PE 24:0_18:1

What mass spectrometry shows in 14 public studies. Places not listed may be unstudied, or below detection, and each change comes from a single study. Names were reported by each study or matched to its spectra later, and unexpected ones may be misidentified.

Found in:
• PANC-1 cells (Homo sapiens) | 2 studies
• MIA PaCa-2 cells (Homo sapiens) | 2 studies
• ear skin (Mus musculus) | 2 studies
• basal ganglia (Mus musculus) | 2 studies
• cerebellum (Mus musculus) | 2 studies
• cerebral cortex (Mus musculus) | 2 studies
• hippocampus (Mus musculus) | 2 studies
• hypothalamus (Mus musculus) | 2 studies
• medulla (Mus musculus) | 2 studies
• midbrain (Mus musculus) | 2 studies
• olfactory bulb (Mus musculus) | 2 studies
• pons (Mus musculus) | 2 studies
• thalamus (Mus musculus) | 2 studies
• whole body (Haemonchus contortus) | 1 study
• HEK293 cells (Homo sapiens) | 1 study
• iPSC-derived cardiomyocytes (Homo sapiens) | 1 study
• A549 cells (Homo sapiens) | 1 study
• A549 cells (Homo sapiens with Rickettsia parkeri) | 1 study
• HCT116 spheroids (Homo sapiens) | 1 study
• HT-29 spheroids (Homo sapiens) | 1 study
• U2OS cells (Homo sapiens) | 1 study
• adrenal gland (Mus musculus) | 1 study
• brain (Mus musculus) | 1 study
• brown adipose tissue (Mus musculus) | 1 study
• skeletal muscle (Mus musculus) | 1 study
• small intestine (Mus musculus) | 1 study
• lung airways (Mus musculus) | 1 study
• adipose tissue (Mus musculus) | 1 study
• CD8+ T cells (Mus musculus) | 1 study

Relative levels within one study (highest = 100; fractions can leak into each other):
• Mus musculus: medulla 100, pons 88, cerebellum 53, thalamus 47, down to hippocampus 9

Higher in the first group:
• phosphoethanolamine (1 day) vs control medium, in activated OT-I CD8+ T cells from mice expanded in culture: 3.3x (n=5)
• phosphoethanolamine (3 days) vs control medium, in activated OT-I CD8+ T cells from mice expanded in culture: 4.6x (n=5)
• phosphoethanolamine (5 days) vs control medium, in activated OT-I CD8+ T cells from mice expanded in culture: 5.3x (n=5)

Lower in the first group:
• cerulenin (IC50, 48 h) vs control, in human HCT 116 colorectal cancer spheroids: 1.8x (n=5)
• gemcitabine-resistant vs control, in human Panc1 pancreatic ductal adenocarcinoma cells: 2.8x (n=3)

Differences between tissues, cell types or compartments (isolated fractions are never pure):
• cerebellum vs cerebral cortex, both 16 weeks old, in Mus musculus: 3.3x higher (n=16)
• cerebellum vs cerebral cortex, in brain regions of 92-week-old wild-type C57BL/6N mice: 3.5x higher (n=16)